Title: Global proteome of human Ewing sarcoma xenograft tumours grown in mice [1-116 of 5584]

Ewing sarcoma patient-derived and cell line-derived xenograft tumours grown in mice were analysed as whole-tissue lysates and quantified with tandem mass tags. This profile was made alongside a plasma membrane-enriched analysis of the same tumours. Ewing sarcoma is a bone and soft-tissue cancer of children and young adults, driven by an EWSR1-ETS fusion transcription factor. Only human sequences were searched, so proteins from mouse stroma may be assigned to human entries through shared peptides.

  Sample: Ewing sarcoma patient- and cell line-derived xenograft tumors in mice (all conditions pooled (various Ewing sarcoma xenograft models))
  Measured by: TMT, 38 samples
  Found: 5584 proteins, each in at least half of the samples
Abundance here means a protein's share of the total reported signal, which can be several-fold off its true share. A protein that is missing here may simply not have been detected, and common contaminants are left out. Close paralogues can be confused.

{"Rank": 1, "Gene": "PRKDC", "Accession": "P78527", "Protein": "DNA-dependent protein kinase catalytic subunit", "Abundance (%)": 0.62}
{"Rank": 2, "Gene": "TUBB", "Accession": "P07437", "Protein": "Tubulin beta chain", "Abundance (%)": 0.52}
{"Rank": 3, "Gene": "H2BC21", "Accession": "Q16778", "Protein": "Histone H2B type 2-E", "Abundance (%)": 0.52}
{"Rank": 4, "Gene": "HSP90AB1", "Accession": "P08238", "Protein": "Heat shock protein HSP 90-beta", "Abundance (%)": 0.5}
{"Rank": 5, "Gene": "ACTB", "Accession": "P60709", "Protein": "Actin, cytoplasmic 1", "Abundance (%)": 0.48}
{"Rank": 6, "Gene": "DYNC1H1", "Accession": "Q14204", "Protein": "Cytoplasmic dynein 1 heavy chain 1", "Abundance (%)": 0.46}
{"Rank": 7, "Gene": "HSPA8", "Accession": "P11142", "Protein": "Heat shock cognate 71 kDa protein", "Abundance (%)": 0.46}
{"Rank": 8, "Gene": "EEF2", "Accession": "P13639", "Protein": "Elongation factor 2", "Abundance (%)": 0.41}
{"Rank": 9, "Gene": "HSPD1", "Accession": "P10809", "Protein": "60 kDa heat shock protein, mitochondrial", "Abundance (%)": 0.41}
{"Rank": 10, "Gene": "EEF1A1", "Accession": "P68104", "Protein": "Elongation factor 1-alpha 1", "Abundance (%)": 0.4}
{"Rank": 11, "Gene": "GAPDH", "Accession": "P04406", "Protein": "Glyceraldehyde-3-phosphate dehydrogenase", "Abundance (%)": 0.4}
{"Rank": 12, "Gene": "TUBA1A", "Accession": "Q71U36", "Protein": "Tubulin alpha-1A chain", "Abundance (%)": 0.4}
{"Rank": 13, "Gene": "FLNA", "Accession": "P21333", "Protein": "Filamin-A", "Abundance (%)": 0.39}
{"Rank": 14, "Gene": "PKM", "Accession": "P14618", "Protein": "Pyruvate kinase PKM", "Abundance (%)": 0.38}
{"Rank": 15, "Gene": "FN1", "Accession": "P02751", "Protein": "Fibronectin", "Abundance (%)": 0.37}
{"Rank": 16, "Gene": "MYH9", "Accession": "P35579", "Protein": "Myosin-9", "Abundance (%)": 0.36}
{"Rank": 17, "Gene": "H4C1", "Accession": "P62805", "Protein": "Histone H4", "Abundance (%)": 0.35}
{"Rank": 18, "Gene": "NCL", "Accession": "P19338", "Protein": "Nucleolin", "Abundance (%)": 0.35}
{"Rank": 19, "Gene": "PLEC", "Accession": "Q15149", "Protein": "Plectin", "Abundance (%)": 0.34}
{"Rank": 20, "Gene": "ENO1", "Accession": "P06733", "Protein": "Alpha-enolase", "Abundance (%)": 0.34}
{"Rank": 21, "Gene": "VIM", "Accession": "P08670", "Protein": "Vimentin", "Abundance (%)": 0.31}
{"Rank": 22, "Gene": "HSP90B1", "Accession": "P14625", "Protein": "Endoplasmin", "Abundance (%)": 0.29}
{"Rank": 23, "Gene": "FASN", "Accession": "P49327", "Protein": "Fatty acid synthase", "Abundance (%)": 0.29}
{"Rank": 24, "Gene": "H1-2", "Accession": "P16403", "Protein": "Histone H1.2", "Abundance (%)": 0.27}
{"Rank": 25, "Gene": "AHNAK", "Accession": "Q09666", "Protein": "Neuroblast differentiation-associated protein AHNAK", "Abundance (%)": 0.27}
{"Rank": 26, "Gene": "VCP", "Accession": "P55072", "Protein": "Transitional endoplasmic reticulum ATPase", "Abundance (%)": 0.27}
{"Rank": 27, "Gene": "CLTC", "Accession": "Q00610", "Protein": "Clathrin heavy chain 1", "Abundance (%)": 0.27}
{"Rank": 28, "Gene": "TLN1", "Accession": "Q9Y490", "Protein": "Talin-1", "Abundance (%)": 0.27}
{"Rank": 29, "Gene": "YWHAE", "Accession": "P62258", "Protein": "14-3-3 protein epsilon", "Abundance (%)": 0.25}
{"Rank": 30, "Gene": "UBA1", "Accession": "P22314", "Protein": "Ubiquitin-like modifier-activating enzyme 1", "Abundance (%)": 0.25}
{"Rank": 31, "Gene": "SPTAN1", "Accession": "Q13813", "Protein": "Spectrin alpha chain, non-erythrocytic 1", "Abundance (%)": 0.25}
{"Rank": 32, "Gene": "LDHA", "Accession": "P00338", "Protein": "L-lactate dehydrogenase A chain", "Abundance (%)": 0.24}
{"Rank": 33, "Gene": "PGK1", "Accession": "P00558", "Protein": "Phosphoglycerate kinase 1", "Abundance (%)": 0.24}
{"Rank": 34, "Gene": "HNRNPA2B1", "Accession": "P22626", "Protein": "Heterogeneous nuclear ribonucleoproteins A2/B1", "Abundance (%)": 0.23}
{"Rank": 35, "Gene": "XRCC6", "Accession": "P12956", "Protein": "X-ray repair cross-complementing protein 6", "Abundance (%)": 0.22}
{"Rank": 36, "Gene": "DHX9", "Accession": "Q08211", "Protein": "ATP-dependent RNA helicase A", "Abundance (%)": 0.22}
{"Rank": 37, "Gene": "XRCC5", "Accession": "P13010", "Protein": "X-ray repair cross-complementing protein 5", "Abundance (%)": 0.21}
{"Rank": 38, "Gene": "PPIA", "Accession": "P62937", "Protein": "Peptidyl-prolyl cis-trans isomerase A", "Abundance (%)": 0.21}
{"Rank": 39, "Gene": "HNRNPU", "Accession": "Q00839", "Protein": "Heterogeneous nuclear ribonucleoprotein U", "Abundance (%)": 0.21}
{"Rank": 40, "Gene": "IPO5", "Accession": "O00410", "Protein": "Importin-5", "Abundance (%)": 0.21}
{"Rank": 41, "Gene": "ALDOA", "Accession": "P04075", "Protein": "Fructose-bisphosphate aldolase A", "Abundance (%)": 0.21}
{"Rank": 42, "Gene": "ATP5F1B", "Accession": "P06576", "Protein": "ATP synthase F(1) complex subunit beta, mitochondrial", "Abundance (%)": 0.2}
{"Rank": 43, "Gene": "HSP90AA1", "Accession": "P07900", "Protein": "Heat shock protein HSP 90-alpha", "Abundance (%)": 0.2}
{"Rank": 44, "Gene": "LDHB", "Accession": "P07195", "Protein": "L-lactate dehydrogenase B chain", "Abundance (%)": 0.2}
{"Rank": 45, "Gene": "ATP5F1A", "Accession": "P25705", "Protein": "ATP synthase F(1) complex subunit alpha, mitochondrial", "Abundance (%)": 0.2}
{"Rank": 46, "Gene": "DPYSL2", "Accession": "Q16555", "Protein": "Dihydropyrimidinase-related protein 2", "Abundance (%)": 0.2}
{"Rank": 47, "Gene": "HSPA5", "Accession": "P11021", "Protein": "Endoplasmic reticulum chaperone BiP", "Abundance (%)": 0.2}
{"Rank": 48, "Gene": "HNRNPM", "Accession": "P52272", "Protein": "Heterogeneous nuclear ribonucleoprotein M", "Abundance (%)": 0.2}
{"Rank": 49, "Gene": "GCN1", "Accession": "Q92616", "Protein": "Stalled ribosome sensor GCN1", "Abundance (%)": 0.19}
{"Rank": 50, "Gene": "NPM1", "Accession": "P06748", "Protein": "Nucleophosmin", "Abundance (%)": 0.19}
{"Rank": 51, "Gene": "PARP1", "Accession": "P09874", "Protein": "Poly [ADP-ribose] polymerase 1", "Abundance (%)": 0.19}
{"Rank": 52, "Gene": "LMNB1", "Accession": "P20700", "Protein": "Lamin-B1", "Abundance (%)": 0.19}
{"Rank": 53, "Gene": "LRPPRC", "Accession": "P42704", "Protein": "Leucine-rich PPR motif-containing protein, mitochondrial", "Abundance (%)": 0.19}
{"Rank": 54, "Gene": "HNRNPK", "Accession": "P61978", "Protein": "Heterogeneous nuclear ribonucleoprotein K", "Abundance (%)": 0.19}
{"Rank": 55, "Gene": "TPI1", "Accession": "P60174", "Protein": "Triosephosphate isomerase", "Abundance (%)": 0.18}
{"Rank": 56, "Gene": "HNRNPC", "Accession": "P07910", "Protein": "Heterogeneous nuclear ribonucleoproteins C1/C2", "Abundance (%)": 0.18}
{"Rank": 57, "Gene": "YWHAZ", "Accession": "P63104", "Protein": "14-3-3 protein zeta/delta", "Abundance (%)": 0.18}
{"Rank": 58, "Gene": "CCT2", "Accession": "P78371", "Protein": "T-complex protein 1 subunit beta", "Abundance (%)": 0.18}
{"Rank": 59, "Gene": "P4HB", "Accession": "P07237", "Protein": "Protein disulfide-isomerase", "Abundance (%)": 0.18}
{"Rank": 60, "Gene": "ILF3", "Accession": "Q12906", "Protein": "Interleukin enhancer-binding factor 3", "Abundance (%)": 0.17}
{"Rank": 61, "Gene": "ANXA6", "Accession": "P08133", "Protein": "Annexin A6", "Abundance (%)": 0.17}
{"Rank": 62, "Gene": "CFL1", "Accession": "P23528", "Protein": "Cofilin-1", "Abundance (%)": 0.17}
{"Rank": 63, "Gene": "NUMA1", "Accession": "Q14980", "Protein": "Nuclear mitotic apparatus protein 1", "Abundance (%)": 0.17}
{"Rank": 64, "Gene": "CCT5", "Accession": "P48643", "Protein": "T-complex protein 1 subunit epsilon", "Abundance (%)": 0.17}
{"Rank": 65, "Gene": "CCT8", "Accession": "P50990", "Protein": "T-complex protein 1 subunit theta", "Abundance (%)": 0.17}
{"Rank": 66, "Gene": "MYH10", "Accession": "P35580", "Protein": "Myosin-10", "Abundance (%)": 0.17}
{"Rank": 67, "Gene": "HSPA9", "Accession": "P38646", "Protein": "Stress-70 protein, mitochondrial", "Abundance (%)": 0.17}
{"Rank": 68, "Gene": "MDH2", "Accession": "P40926", "Protein": "Malate dehydrogenase, mitochondrial", "Abundance (%)": 0.16}
{"Rank": 69, "Gene": "CAD", "Accession": "P27708", "Protein": "Multifunctional protein CAD", "Abundance (%)": 0.16}
{"Rank": 70, "Gene": "IQGAP1", "Accession": "P46940", "Protein": "Ras GTPase-activating-like protein IQGAP1", "Abundance (%)": 0.16}
{"Rank": 71, "Gene": "MSN", "Accession": "P26038", "Protein": "Moesin", "Abundance (%)": 0.16}
{"Rank": 72, "Gene": "SNRNP200", "Accession": "O75643", "Protein": "U5 small nuclear ribonucleoprotein 200 kDa helicase", "Abundance (%)": 0.16}
{"Rank": 73, "Gene": "ACTN4", "Accession": "O43707", "Protein": "Alpha-actinin-4", "Abundance (%)": 0.16}
{"Rank": 74, "Gene": "H3C1", "Accession": "P68431", "Protein": "Histone H3.1", "Abundance (%)": 0.16}
{"Rank": 75, "Gene": "SPTBN1", "Accession": "Q01082", "Protein": "Spectrin beta chain, non-erythrocytic 1", "Abundance (%)": 0.16}
{"Rank": 76, "Gene": "PRPF8", "Accession": "Q6P2Q9", "Protein": "Pre-mRNA-processing-splicing factor 8", "Abundance (%)": 0.16}
{"Rank": 77, "Gene": "PDIA3", "Accession": "P30101", "Protein": "Protein disulfide-isomerase A3", "Abundance (%)": 0.15}
{"Rank": 78, "Gene": "HSPA4", "Accession": "P34932", "Protein": "Heat shock 70 kDa protein 4", "Abundance (%)": 0.15}
{"Rank": 79, "Gene": "CCT7", "Accession": "Q99832", "Protein": "T-complex protein 1 subunit eta", "Abundance (%)": 0.15}
{"Rank": 80, "Gene": "LMNA", "Accession": "P02545", "Protein": "Prelamin-A/C", "Abundance (%)": 0.15}
{"Rank": 81, "Gene": "CCT3", "Accession": "P49368", "Protein": "T-complex protein 1 subunit gamma", "Abundance (%)": 0.15}
{"Rank": 82, "Gene": "EEF1G", "Accession": "P26641", "Protein": "Elongation factor 1-gamma", "Abundance (%)": 0.14}
{"Rank": 83, "Gene": "ANXA2", "Accession": "P07355", "Protein": "Annexin A2", "Abundance (%)": 0.14}
{"Rank": 84, "Gene": "RPS3", "Accession": "P23396", "Protein": "Small ribosomal subunit protein uS3", "Abundance (%)": 0.14}
{"Rank": 85, "Gene": "KPNB1", "Accession": "Q14974", "Protein": "Importin subunit beta-1", "Abundance (%)": 0.14}
{"Rank": 86, "Gene": "RPL4", "Accession": "P36578", "Protein": "Large ribosomal subunit protein uL4", "Abundance (%)": 0.14}
{"Rank": 87, "Gene": "CALR", "Accession": "P27797", "Protein": "Calreticulin", "Abundance (%)": 0.14}
{"Rank": 88, "Gene": "SLC25A6", "Accession": "P12236", "Protein": "ADP/ATP translocase 3", "Abundance (%)": 0.14}
{"Rank": 89, "Gene": "ACLY", "Accession": "P53396", "Protein": "ATP-citrate synthase", "Abundance (%)": 0.13}
{"Rank": 90, "Gene": "HMCN1", "Accession": "Q96RW7", "Protein": "Hemicentin-1", "Abundance (%)": 0.13}
{"Rank": 91, "Gene": "CSE1L", "Accession": "P55060", "Protein": "Exportin-2", "Abundance (%)": 0.13}
{"Rank": 92, "Gene": "CCT6A", "Accession": "P40227", "Protein": "T-complex protein 1 subunit zeta", "Abundance (%)": 0.13}
{"Rank": 93, "Gene": "MYH1", "Accession": "P12882", "Protein": "Myosin-1", "Abundance (%)": 0.13}
{"Rank": 94, "Gene": "STIP1", "Accession": "P31948", "Protein": "Stress-induced-phosphoprotein 1", "Abundance (%)": 0.13}
{"Rank": 95, "Gene": "SSB", "Accession": "P05455", "Protein": "Lupus La protein", "Abundance (%)": 0.13}
{"Rank": 96, "Gene": "EPRS1", "Accession": "P07814", "Protein": "Bifunctional glutamate/proline--tRNA ligase", "Abundance (%)": 0.13}
{"Rank": 97, "Gene": "CES1", "Accession": "P23141", "Protein": "Liver carboxylesterase 1", "Abundance (%)": 0.13}
{"Rank": 98, "Gene": "PDIA4", "Accession": "P13667", "Protein": "Protein disulfide-isomerase A4", "Abundance (%)": 0.13}
{"Rank": 99, "Gene": "IGF2BP1", "Accession": "Q9NZI8", "Protein": "Insulin-like growth factor 2 mRNA-binding protein 1", "Abundance (%)": 0.13}
{"Rank": 100, "Gene": "CANX", "Accession": "P27824", "Protein": "Calnexin", "Abundance (%)": 0.13}
{"Rank": 101, "Gene": "PHGDH", "Accession": "O43175", "Protein": "D-3-phosphoglycerate dehydrogenase", "Abundance (%)": 0.13}
{"Rank": 102, "Gene": "VDAC1", "Accession": "P21796", "Protein": "Non-selective voltage-gated ion channel VDAC1", "Abundance (%)": 0.13}
{"Rank": 103, "Gene": "SYNCRIP", "Accession": "O60506", "Protein": "Heterogeneous nuclear ribonucleoprotein Q", "Abundance (%)": 0.13}
{"Rank": 104, "Gene": "EIF4A1", "Accession": "P60842", "Protein": "Eukaryotic initiation factor 4A-I", "Abundance (%)": 0.13}
{"Rank": 105, "Gene": "HSPH1", "Accession": "Q92598", "Protein": "Heat shock protein 105 kDa", "Abundance (%)": 0.13}
{"Rank": 106, "Gene": "VCL", "Accession": "P18206", "Protein": "Vinculin", "Abundance (%)": 0.13}
{"Rank": 107, "Gene": "CCT4", "Accession": "P50991", "Protein": "T-complex protein 1 subunit delta", "Abundance (%)": 0.13}
{"Rank": 108, "Gene": "FLNB", "Accession": "O75369", "Protein": "Filamin-B", "Abundance (%)": 0.13}
{"Rank": 109, "Gene": "SFPQ", "Accession": "P23246", "Protein": "Splicing factor, proline- and glutamine-rich", "Abundance (%)": 0.13}
{"Rank": 110, "Gene": "GDI2", "Accession": "P50395", "Protein": "Rab GDP dissociation inhibitor beta", "Abundance (%)": 0.12}
{"Rank": 111, "Gene": "GLG1", "Accession": "Q92896", "Protein": "Golgi apparatus protein 1", "Abundance (%)": 0.12}
{"Rank": 112, "Gene": "EIF3A", "Accession": "Q14152", "Protein": "Eukaryotic translation initiation factor 3 subunit A", "Abundance (%)": 0.12}
{"Rank": 113, "Gene": "HUWE1", "Accession": "Q7Z6Z7", "Protein": "E3 ubiquitin-protein ligase HUWE1", "Abundance (%)": 0.12}
{"Rank": 114, "Gene": "HADHA", "Accession": "P40939", "Protein": "Trifunctional enzyme subunit alpha, mitochondrial", "Abundance (%)": 0.12}
{"Rank": 115, "Gene": "LARS1", "Accession": "Q9P2J5", "Protein": "Leucine--tRNA ligase, cytoplasmic", "Abundance (%)": 0.12}
{"Rank": 116, "Gene": "SF3B1", "Accession": "O75533", "Protein": "Splicing factor 3B subunit 1", "Abundance (%)": 0.12}

The DNA-dependent protein kinase catalytic subunit (PRKDC) is the most abundant entry. Its Ku partners XRCC6 and XRCC5 also rank highly, alongside histones, tubulins, glycolytic enzymes and heat shock proteins. Fibronectin and vimentin are prominent, and part of their signal may come from the mouse host stroma. The 38 replicates come from only 19 xenograft models, so they are not all independent tumours.